Title: TGFA – Protransforming growth factor alpha in Homo sapiens

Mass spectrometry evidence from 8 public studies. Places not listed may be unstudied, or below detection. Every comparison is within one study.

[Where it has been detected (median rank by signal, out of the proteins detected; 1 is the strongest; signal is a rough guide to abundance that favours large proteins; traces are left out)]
- SNU-C5 cells (Homo sapiens with Escherichia coli) [no. 5000 of 9100 (1 study)]
- MD55A3 cells [no. 4900 of 7700 (1 study)]
- SNU-C5 cells [no. 5100 of 8000 (1 study)]

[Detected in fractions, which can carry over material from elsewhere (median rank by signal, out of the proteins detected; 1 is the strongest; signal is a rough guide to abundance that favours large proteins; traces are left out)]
- colorectal cancer organoids, culture medium [no. 190 of 3700 (1 study)]

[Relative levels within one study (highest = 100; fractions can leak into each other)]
- A375 cells 100, G-361 cells 3

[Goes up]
- TGS1 knockdown vs control shRNA, in human acute myeloid leukaemia cells: quantified only in TGS1 knockdown (n=3)
- hypoxia vs normoxia, both at pH 7.4, in human SW1222 colorectal cancer cells: quantified only in hypoxia pH 7.4 (n=3)
- hypoxia vs normoxia, both at pH 6.4, in human SW1222 colorectal cancer cells: 3.9× (n=3)
- acidic pH 6.4 vs pH 7.4, both in hypoxia, in human SW1222 colorectal cancer cells: 1.9× (n=3)

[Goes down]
- compound T (48 h) vs DMSO, in human NCI-H660 cells: 2× (n=3)
- TBXT-inhibiting DARPin D4 vs control DARPin E3_5, both with non-targeting sgRNA, in human UM-Chor1 chordoma cells expressing Cas9: 3.7× (n=3)
- TBXT-inhibiting DARPin D4 vs control DARPin E3_5, both with IGFBP3 knockout, in human UM-Chor1 chordoma cells expressing Cas9: 3.5× (n=3)